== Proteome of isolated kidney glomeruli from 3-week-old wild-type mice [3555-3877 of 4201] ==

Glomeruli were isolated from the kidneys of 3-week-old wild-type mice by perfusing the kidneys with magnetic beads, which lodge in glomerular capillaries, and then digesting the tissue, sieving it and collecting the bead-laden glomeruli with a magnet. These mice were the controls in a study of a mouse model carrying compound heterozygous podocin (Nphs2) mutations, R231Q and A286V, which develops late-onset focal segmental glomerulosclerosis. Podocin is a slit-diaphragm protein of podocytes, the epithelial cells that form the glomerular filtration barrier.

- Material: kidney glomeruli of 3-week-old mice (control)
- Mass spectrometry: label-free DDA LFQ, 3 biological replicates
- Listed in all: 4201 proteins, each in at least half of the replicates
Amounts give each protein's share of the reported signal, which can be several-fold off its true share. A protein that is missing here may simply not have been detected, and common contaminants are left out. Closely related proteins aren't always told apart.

Symbol	Protein	Amount (ppm)	Detected in
Cops8	COP9 signalosome complex subunit 8	9.8	2/3
Slc12a6	Solute carrier family 12 member 6	9.7	2/3
Arl6	ADP-ribosylation factor-like protein 6	9.7	3/3
Mapk9/Mapk10	Mitogen-activated protein kinase 9	9.7	3/3
Sfxn5	Sideroflexin-5	9.7	2/3
Vps51	Vacuolar protein sorting-associated protein 51 homolog	9.7	3/3
Smarcd1	SWI/SNF-related matrix-associated actin-dependent regulator of chromatin subfamily D member 1	9.7	2/3
Nup37	Nucleoporin Nup37	9.6	3/3
Frg1	Protein FRG1	9.6	3/3
Ngly1	Peptide-N(4)-(N-acetyl-beta-glucosaminyl)asparagine amidase	9.6	2/3
Gatad2a	Transcriptional repressor p66 alpha	9.6	2/3
Rnf114	E3 ubiquitin-protein ligase RNF114	9.6	3/3
Uck1	Uridine-cytidine kinase 1	9.5	2/3
Xdh	Xanthine dehydrogenase/oxidase	9.5	2/3
Cetn2	Centrin-2	9.5	3/3
Pitpnm2	Membrane-associated phosphatidylinositol transfer protein 2	9.5	3/3
Gigyf2	GRB10-interacting GYF protein 2	9.5	3/3
Cd200	OX-2 membrane glycoprotein	9.5	2/3
Slc25a17	Peroxisomal membrane protein PMP34	9.5	2/3
Cttnbp2	Cortactin-binding protein 2	9.5	2/3
Xpo4	Exportin-4	9.4	3/3
Trim3	Tripartite motif-containing protein 3	9.4	3/3
Vps33b	Vacuolar protein sorting-associated protein 33B	9.4	3/3
Coq3	Ubiquinone biosynthesis O-methyltransferase, mitochondrial	9.4	2/3
Zzef1	Zinc finger ZZ-type and EF-hand domain-containing protein 1	9.4	2/3
Trmt10c	tRNA methyltransferase 10 homolog C	9.4	3/3
Cldn19	Claudin-19	9.4	2/3
Alg10b	Dol-P-Glc:Glc(2)Man(9)GlcNAc(2)-PP-Dol alpha-1,2-glucosyltransferase	9.4	3/3
Bcl2l1	Bcl-2-like protein 1	9.4	3/3
Tut7	Terminal uridylyltransferase 7	9.3	2/3
Cog6	Conserved oligomeric Golgi complex subunit 6	9.3	2/3
Stau1	Double-stranded RNA-binding protein Staufen homolog 1	9.3	2/3
Tusc3	Dolichyl-diphosphooligosaccharide--protein glycosyltransferase subunit TUSC3	9.3	2/3
Wdr18	WD repeat-containing protein 18	9.3	2/3
Plbd2	Putative phospholipase B-like 2	9.3	3/3
Pth1r	Parathyroid hormone/parathyroid hormone-related peptide receptor	9.3	2/3
Get4	Golgi to ER traffic protein 4 homolog	9.3	2/3
Galt	Galactose-1-phosphate uridylyltransferase	9.2	2/3
Ebna1bp2	Probable rRNA-processing protein EBP2	9.2	2/3
Slc25a19	Mitochondrial thiamine pyrophosphate carrier	9.2	3/3
Irf3	Interferon regulatory factor 3	9.2	2/3
Slc25a22	Mitochondrial glutamate carrier 1	9.2	2/3
Efemp2	EGF-containing fibulin-like extracellular matrix protein 2	9.2	3/3
Paox	Peroxisomal N(1)-acetyl-spermine/spermidine oxidase	9.2	3/3
Stx8	Syntaxin-8	9.2	2/3
Slc25a36/Slc25a33	Solute carrier family 25 member 36	9.2	3/3
Itga7	Integrin alpha-7	9.1	2/3
Gca	Grancalcin	9.1	2/3
Hbs1l	HBS1-like protein	9.1	2/3
Bcl2l13	Bcl-2-like protein 13	9.1	3/3
Wars2	Tryptophan--tRNA ligase, mitochondrial	9.1	3/3
Igtp	Immunity-related GTPase family M protein 3	9.1	2/3
Palm	Paralemmin-1	9.1	2/3
Ctr9	RNA polymerase-associated protein CTR9 homolog	9.1	3/3
Eva1b	Protein eva-1 homolog B	9.1	2/3
Pdpk1	3-phosphoinositide-dependent protein kinase 1	9.1	3/3
Atad2b	ATPase family, AAA domain containing 2B	9	2/3
Slc35a1	CMP-sialic acid transporter	9	3/3
Dhrs11	Dehydrogenase/reductase SDR family member 11	9	2/3
Ankrd13a	Ankyrin repeat domain-containing protein 13A	9	3/3
Pdp1	[Pyruvate dehydrogenase [acetyl-transferring]]-phosphatase 1, mitochondrial	9	3/3
Prkd2	Serine/threonine-protein kinase D2	9	3/3
Lpcat1	Lysophosphatidylcholine acyltransferase 1	9	3/3
Ly6c1/Ly6c2	Lymphocyte antigen 6C1	9	2/3
Vamp7	Vesicle-associated membrane protein 7	8.9	3/3
Ganc	Neutral alpha-glucosidase C	8.9	3/3
Insr	Insulin receptor	8.9	3/3
Cdk4	Cyclin-dependent kinase 4	8.9	3/3
Nxn	Nucleoredoxin	8.8	3/3
Slc30a7	Zinc transporter 7	8.8	2/3
Nelfcd	Negative elongation factor D	8.8	3/3
Mrpl10	Large ribosomal subunit protein uL10m	8.8	3/3
Rab3ip	Rab-3A-interacting protein	8.8	2/3
Rcor1	REST corepressor 1	8.8	3/3
Neu1	Sialidase-1	8.8	2/3
Alox12	Polyunsaturated fatty acid lipoxygenase ALOX12	8.7	3/3
Tmem160	Transmembrane protein 160	8.7	2/3
Dctn5	Dynactin subunit 5	8.7	2/3
Irf2bp2	Interferon regulatory factor 2-binding protein 2	8.7	2/3
Guf1	Translation factor Guf1, mitochondrial	8.7	2/3
Thoc6	THO complex subunit 6 homolog	8.7	2/3
Ufsp2	Ufm1-specific protease 2	8.7	3/3
Tmem106b	Transmembrane protein 106B	8.7	2/3
Vps50	Syndetin	8.6	2/3
Timm9	Mitochondrial import inner membrane translocase subunit Tim9	8.6	3/3
Uprt	Uracil phosphoribosyltransferase homolog	8.6	3/3
Plekha5	Pleckstrin homology domain containing, family A member 5	8.6	3/3
Eif2b2	Translation initiation factor eIF2B subunit beta	8.6	3/3
Dcaf7	DDB1- and CUL4-associated factor 7	8.6	2/3
Tbcel	Tubulin-specific chaperone cofactor E-like protein	8.5	2/3
Cwf19l1	CWF19-like protein 1	8.5	3/3
Fam98c	Family with sequence similarity 98, member C	8.5	2/3
Fga	Fibrinogen alpha chain	8.5	2/3
Pde4c	3',5'-cyclic-AMP phosphodiesterase 4C	8.5	3/3
Igfbp4	Insulin-like growth factor-binding protein 4	8.5	2/3
Tfip11	Tuftelin-interacting protein 11	8.5	3/3
Dnajb6	DnaJ homolog subfamily B member 6	8.5	2/3
Foxred1	FAD-dependent oxidoreductase domain-containing protein 1	8.5	3/3
Stom	Stomatin	8.5	2/3
Dctn6	Dynactin subunit 6	8.5	2/3
Map1lc3b	Microtubule-associated protein 1 light chain 3 beta	8.5	3/3
Acot11	Acyl-coenzyme A thioesterase 11	8.5	2/3
Atg4b	Cysteine protease ATG4B	8.5	3/3
Plxnd1	Plexin-D1	8.4	3/3
Natd1	Protein NATD1	8.4	2/3
Ciao2b	Cytosolic iron-sulfur assembly component 2B	8.4	3/3
Ikbkg	NF-kappa-B essential modulator	8.3	3/3
Clrn3	Clarin-3	8.3	2/3
Fhip2a	FHF complex subunit HOOK interacting protein 2A	8.3	3/3
F13a1	Coagulation factor XIII A chain	8.3	3/3
Sil1	Nucleotide exchange factor SIL1	8.3	2/3
Aspscr1	Tether containing UBX domain for GLUT4	8.3	2/3
Slc35b2	Adenosine 3'-phospho 5'-phosphosulfate transporter 1	8.3	2/3
Tceal3/Tceal5	Transcription elongation factor A protein-like 3	8.3	3/3
Nlrx1	NLR family member X1	8.2	2/3
Timm22	Mitochondrial import inner membrane translocase subunit Tim22	8.2	2/3
Card19	Caspase recruitment domain-containing protein 19	8.2	2/3
Sirt3	NAD-dependent protein deacetylase sirtuin-3	8.2	2/3
Ppp1r10	Serine/threonine-protein phosphatase 1 regulatory subunit 10	8.2	3/3
Timp3	Metalloproteinase inhibitor 3	8.2	2/3
Mthfs	5-formyltetrahydrofolate cyclo-ligase	8.2	2/3
Atg5	Autophagy protein 5	8.2	3/3
Hspa13	Heat shock 70 kDa protein 13	8.1	3/3
Pcnp	PEST proteolytic signal-containing nuclear protein	8.1	2/3
Slain2	SLAIN motif-containing protein 2	8.1	2/3
Ilkap	Integrin-linked kinase-associated serine/threonine phosphatase 2C	8.1	2/3
Mrps18a	Large ribosomal subunit protein mL66	8.1	2/3
Fip1l1	Pre-mRNA 3'-end-processing factor FIP1	8.1	2/3
Nemf	Ribosome quality control complex subunit NEMF	8.1	3/3
Emd	Emerin	8.1	2/3
Fut11	GDP-fucose protein O-fucosyltransferase 4	8.1	3/3
Ppp1r8	Nuclear inhibitor of protein phosphatase 1	8.1	2/3
Poglut2	Protein O-glucosyltransferase 2	8.1	2/3
Rab33b	Ras-related protein Rab-33B	8.1	3/3
Rin2	Ras and Rab interactor 2	8	2/3
Pcyox1l	Prenylcysteine oxidase 1-like	8	3/3
Ptprj	Receptor-type tyrosine-protein phosphatase eta	8	3/3
Psmb8	Proteasome subunit beta type-8	8	2/3
Anapc5	Anaphase-promoting complex subunit 5	8	2/3
Pptc7	Protein phosphatase PTC7 homolog	8	3/3
Cstf3	Cleavage stimulation factor subunit 3	8	2/3
Ralgapb	Ral GTPase-activating protein subunit beta	8	2/3
Rap2c	Ras-related protein Rap-2c	8	2/3
Nup214	Nuclear pore complex protein Nup214	8	2/3
Pi4k2a	Phosphatidylinositol 4-kinase type 2-alpha	8	2/3
Psme3ip1	PSME3-interacting protein	8	2/3
Ago1/Ago4	Protein argonaute-1	8	2/3
Hint3	Adenosine 5'-monophosphoramidase HINT3	7.9	2/3
Tmem143	Transmembrane protein 143	7.9	3/3
Rab34	Ras-related protein Rab-34	7.9	3/3
Smad2/Smad9	Mothers against decapentaplegic homolog 2	7.9	3/3
Tbcc	Tubulin-specific chaperone C	7.9	2/3
Tdrp	Testis development-related protein	7.9	2/3
P2rx4	P2X purinoceptor 4	7.9	3/3
Vcpip1	Deubiquitinating protein VCPIP1	7.9	2/3
Ppwd1	Peptidylprolyl isomerase domain and WD repeat-containing protein 1	7.9	2/3
Dlc1	Rho GTPase-activating protein 7	7.9	3/3
Sp3	Transcription factor Sp3	7.9	2/3
Ccdc9	Coiled-coil domain-containing protein 9	7.9	2/3
Bcas2	Pre-mRNA-splicing factor SPF27	7.8	3/3
Aktip	AKT-interacting protein	7.8	3/3
Rasl11a	Ras-like protein family member 11A	7.8	3/3
Rybp	RING1 and YY1-binding protein	7.8	2/3
Slc44a4	Choline transporter-like protein 4	7.8	3/3
Brd2	Bromodomain-containing protein 2	7.8	2/3
Far1	Fatty acyl-CoA reductase 1	7.8	2/3
Tbc1d17	TBC1 domain family member 17	7.8	2/3
Ppih	Peptidyl-prolyl cis-trans isomerase	7.8	3/3
Dnph1	5-hydroxymethyl-dUMP N-hydrolase	7.7	3/3
Aldh1b1	Aldehyde dehydrogenase X, mitochondrial	7.7	3/3
Vps8	Vacuolar protein sorting-associated protein 8 homolog	7.7	2/3
Snrk	SNF-related serine/threonine-protein kinase	7.7	3/3
Shroom3	Protein Shroom3	7.7	2/3
Dnajc2	DnaJ homolog subfamily C member 2	7.7	2/3
Gatb	Glutamyl-tRNA(Gln) amidotransferase subunit B, mitochondrial	7.7	3/3
Dgkz	Diacylglycerol kinase zeta	7.6	3/3
Bysl	Bystin	7.6	3/3
Commd10	COMM domain-containing protein 10	7.6	3/3
Enoph1	Enolase-phosphatase E1	7.6	3/3
Rabif	Guanine nucleotide exchange factor MSS4	7.6	2/3
Gimap1	GTPase IMAP family member 1	7.6	2/3
Ildr2	Immunoglobulin-like domain-containing receptor 2	7.5	2/3
Stk4	Serine/threonine-protein kinase 4	7.5	3/3
Mrps25	Small ribosomal subunit protein mS25	7.5	2/3
Rasa3	Ras GTPase-activating protein 3	7.5	2/3
Fchsd2	F-BAR and double SH3 domains protein 2	7.5	2/3
Micu2	Calcium uptake protein 2, mitochondrial	7.5	2/3
Mvd	Diphosphomevalonate decarboxylase	7.5	3/3
Osbpl11	Oxysterol-binding protein-related protein 11	7.5	2/3
Nifk	MKI67 FHA domain-interacting nucleolar phosphoprotein	7.5	3/3
Prorsd1	Prolyl-tRNA synthetase associated domain-containing protein 1	7.5	2/3
Wdr7	WD repeat-containing protein 7	7.4	3/3
Tmem9	Proton-transporting V-type ATPase complex assembly regulator TMEM9	7.4	2/3
Gja5	Gap junction alpha-5 protein	7.4	2/3
Rabep1	Rab GTPase-binding effector protein 1	7.4	2/3
Diablo	Diablo IAP-binding mitochondrial protein	7.4	2/3
Slc30a1	Proton-coupled zinc antiporter SLC30A1	7.4	2/3
Grk2	Beta-adrenergic receptor kinase 1	7.4	3/3
Nr3c1	Glucocorticoid receptor	7.4	2/3
Cog1	Conserved oligomeric Golgi complex subunit 1	7.4	3/3
Cox17	Cytochrome c oxidase copper chaperone	7.4	3/3
Aaas	Aladin	7.4	3/3
Gtf3c4	General transcription factor 3C polypeptide 4	7.4	2/3
Trappc13	Trafficking protein particle complex subunit 13	7.3	2/3
Mcf2l	Guanine nucleotide exchange factor DBS	7.3	2/3
Ctdp1	RNA polymerase II subunit A C-terminal domain phosphatase	7.3	2/3
Wdr91	WD repeat-containing protein 91	7.3	3/3
Ptpn13	Tyrosine-protein phosphatase non-receptor type 13	7.2	2/3
Tmem126a	Transmembrane protein 126A	7.2	2/3
Fam151a	Protein FAM151A	7.2	2/3
Lifr	Leukemia inhibitory factor receptor	7.2	2/3
Nup188	Nucleoporin NUP188	7.2	3/3
Tinag	Tubulointerstitial nephritis antigen-like	7.2	2/3
Atg7	Ubiquitin-like modifier-activating enzyme ATG7	7.1	2/3
Unc119b	Protein unc-119 homolog B	7.1	2/3
Steap3	Metalloreductase STEAP3	7.1	3/3
Dgkh	Diacylglycerol kinase eta	7.1	3/3
Slirp	SRA stem-loop-interacting RNA-binding protein, mitochondrial	7.1	2/3
Lrrc8d	Volume-regulated anion channel subunit LRRC8D	7.1	3/3
Nhlrc3	NHL repeat-containing protein 3	7.1	2/3
Alcam	CD166 antigen	7	3/3
Itprid2	Protein ITPRID2	7	3/3
Usp12	Ubiquitin carboxyl-terminal hydrolase 12	7	2/3
Agap3	Arf-GAP with GTPase, ANK repeat and PH domain-containing protein 3	7	3/3
Eri3	ERI1 exoribonuclease 3	7	3/3
Spart	Spartin	7	2/3
Gm21992	RNA-binding protein 14	6.9	2/3
Phf6	PHD finger protein 6	6.9	2/3
Glyctk	Glycerate kinase	6.9	2/3
Slc15a2	Solute carrier family 15 member 2	6.9	3/3
Nde1/Ndel1	Nuclear distribution protein nudE homolog 1	6.9	2/3
Abhd12	Lysophosphatidylserine lipase ABHD12	6.9	2/3
Erbb2	Receptor tyrosine-protein kinase erbB-2	6.9	3/3
Msh2	DNA mismatch repair protein Msh2	6.9	3/3
Ece1	Endothelin-converting enzyme 1	6.9	2/3
Gar1	H/ACA ribonucleoprotein complex subunit 1	6.8	2/3
Pcid2	PCI domain-containing protein 2	6.8	2/3
Mff	Mitochondrial fission factor	6.8	2/3
Arap1	Arf-GAP with Rho-GAP domain, ANK repeat and PH domain-containing protein 1	6.8	2/3
Casr	Extracellular calcium-sensing receptor	6.8	2/3
Kl	Klotho	6.8	2/3
Tbc1d13	TBC1 domain family member 13	6.8	2/3
Kat7	Histone acetyltransferase KAT7	6.8	2/3
Fam20b	Glycosaminoglycan xylosylkinase	6.7	2/3
Paf1	RNA polymerase II-associated factor 1 homolog	6.7	2/3
Phc2	Polyhomeotic-like protein 2	6.7	3/3
Tbc1d8b	TBC1 domain family member 8B	6.6	3/3
Tbc1d10a	TBC1 domain family member 10A	6.6	2/3
Rtf1	RNA polymerase-associated protein RTF1 homolog	6.6	2/3
Sh3kbp1	SH3 domain-containing kinase-binding protein 1	6.6	3/3
Plek	Pleckstrin	6.6	3/3
Seh1l	Nucleoporin SEH1	6.6	2/3
Tap1	Antigen peptide transporter 1	6.6	2/3
Aars2	Alanine--tRNA ligase, mitochondrial	6.6	2/3
Parp12	Protein mono-ADP-ribosyltransferase PARP12	6.5	3/3
Sat2	Thialysine N-epsilon-acetyltransferase	6.5	2/3
Wdr45b	WD repeat domain phosphoinositide-interacting protein 3	6.5	2/3
Sgsh	Heparan N-sulfatase	6.5	3/3
Pelp1	Proline-, glutamic acid- and leucine-rich protein 1	6.5	2/3
Rbm27	RNA-binding protein 27	6.5	2/3
Prex2	Phosphatidylinositol 3,4,5-trisphosphate-dependent Rac exchanger 2 protein	6.5	3/3
Trim32	E3 ubiquitin-protein ligase TRIM32	6.5	3/3
Cog4	Conserved oligomeric Golgi complex subunit 4	6.4	3/3
Ptprk	Receptor-type tyrosine-protein phosphatase kappa	6.4	3/3
Noc2l	Nucleolar complex protein 2 homolog	6.4	2/3
Rabggtb	Geranylgeranyl transferase type-2 subunit beta	6.4	2/3
Iba57	Iron-sulfur cluster assembly factor IBA57, mitochondrial	6.4	2/3
Cog2	Conserved oligomeric Golgi complex subunit 2	6.4	3/3
Zw10	Centromere/kinetochore protein zw10 homolog	6.4	2/3
Rbm28	RNA-binding protein 28	6.3	2/3
Bola1	BolA-like protein 1	6.3	2/3
Abcf3	ATP-binding cassette sub-family F member 3	6.3	2/3
Mad2l1	Mitotic spindle assembly checkpoint protein MAD2A	6.3	2/3
Znf830	Zinc finger protein 830	6.2	2/3
Cldn7	Claudin-7	6.2	2/3
Tubg1/Tubg2	Tubulin gamma-1 chain	6.2	2/3
Pgpep1	Pyroglutamyl-peptidase 1	6.2	2/3
Raver1	Ribonucleoprotein PTB-binding 1	6.2	2/3
Cnot10	CCR4-NOT transcription complex subunit 10	6.2	3/3
Fhit	Bis(5'-adenosyl)-triphosphatase	6.1	2/3
Hars2	Histidine--tRNA ligase, mitochondrial	6.1	3/3
Appl2	DCC-interacting protein 13-beta	6.1	2/3
Palmd	Palmdelphin	6.1	2/3
Erg	Transcriptional regulator ERG	6.1	2/3
Spryd7	SPRY domain-containing protein 7	6.1	2/3
Exosc2	Exosome complex component RRP4	6.1	2/3
Wdr77	Methylosome protein WDR77	6.1	2/3
Parp9	Protein mono-ADP-ribosyltransferase PARP9	6.1	3/3
Zbtb20	Zinc finger and BTB domain-containing protein 20	6.1	2/3
Dpp9	Dipeptidyl peptidase 9	6.1	2/3
Csnk1g3/Csnk1g2/Csnk1g1	Casein kinase I isoform gamma-3	6.1	2/3
Xpc	DNA repair protein complementing XP-C cells homolog	6	2/3
Glrx	Glutaredoxin-1	6	2/3
Naa35	N-alpha-acetyltransferase 35, NatC auxiliary subunit	6	2/3
Senp7	Sentrin-specific protease 7	6	2/3
Hmg20a	High mobility group protein 20A	6	3/3
Sorl1	Sortilin-related receptor	6	2/3
Atp6ap2	Renin receptor	6	3/3
Tbl3	Transducin beta-like protein 3	6	3/3
Dnajb12	DnaJ homolog subfamily B member 12	6	2/3
Stx16	Syntaxin-16	6	2/3
Fyttd1	UAP56-interacting factor	6	3/3
Fam50a	Protein FAM50A	6	2/3
Pdlim1	PDZ and LIM domain protein 1	6	2/3
Pnkd	Paroxysmal nonkinesiogenic dyskinesia	6	2/3
Wt1	Wilms tumor protein homolog	6	2/3
Anapc4	Anaphase-promoting complex subunit 4	5.9	2/3
Ccdc127	Coiled-coil domain-containing protein 127	5.9	2/3
Fam91a1	Protein FAM91A1	5.9	2/3
Tmem120a	Transmembrane protein 120A	5.9	3/3
Tesc	Calcineurin B homologous protein 3	5.9	3/3
Cdh13	Cadherin-13	5.9	2/3
Cacna2d1	Voltage-dependent calcium channel subunit alpha-2/delta-1	5.9	2/3
Osbpl1a	Oxysterol-binding protein-related protein 1	5.9	2/3
Trappc2l	Trafficking protein particle complex subunit 2-like protein	5.9	2/3
Sec16a	Protein transport protein Sec16A	5.9	2/3
Snap29	Synaptosomal-associated protein 29	5.9	2/3
Pus7	Pseudouridylate synthase 7 homolog	5.9	2/3
Stambp	STAM-binding protein	5.8	2/3
Rpa3	Replication protein A 14 kDa subunit	5.8	2/3
Srbd1	S1 RNA-binding domain-containing protein 1	5.8	2/3
Rbm17	Splicing factor 45	5.8	2/3
Tmppe	Transmembrane protein with metallophosphoesterase domain	5.8	3/3